## Proteins binding the cas12 promoter DNA in exponential-phase Francisella novicida U112 lysate

The cas12 gene encodes the effector nuclease of the type V-A CRISPR-Cas system of Francisella novicida, which is expressed mainly in stationary phase. Biotinylated cas12 promoter DNA, or a control sequence from inside the cas12 gene, was bound to streptavidin beads. The beads were incubated with lysate of parental cells grown to exponential phase, and bound proteins were compared by label-free mass spectrometry.

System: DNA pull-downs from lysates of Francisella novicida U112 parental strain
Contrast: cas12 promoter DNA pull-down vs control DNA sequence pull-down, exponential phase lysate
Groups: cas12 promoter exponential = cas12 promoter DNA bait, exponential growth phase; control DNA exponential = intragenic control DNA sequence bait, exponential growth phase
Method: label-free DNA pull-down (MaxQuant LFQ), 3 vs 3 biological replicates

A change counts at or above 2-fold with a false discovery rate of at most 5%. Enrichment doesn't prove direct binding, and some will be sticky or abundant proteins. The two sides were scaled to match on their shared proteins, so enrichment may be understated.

Of 293 proteins compared, 5 were enriched.

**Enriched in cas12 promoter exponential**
gene	protein name	fold	consistent replicates
parB	Chromosome partition protein B	120-fold	3/3
FTN_0392	Bacterial regulatory helix-turn-helix, lysR family protein	8.9-fold	3/3
mutM	Formamidopyrimidine-DNA glycosylase	3.1-fold	3/3
uvrB	UvrABC system protein B	2.8-fold	3/3
dnaA	Chromosomal replication initiator protein DnaA	2.5-fold	3/3

All five enriched proteins act on DNA: the chromosome partition protein ParB, the LysR-family regulator FTN_0392, the replication initiator DnaA, and the repair enzymes MutM and UvrB. Relatively few proteins were quantified, so weaker or less abundant promoter binders may have been missed.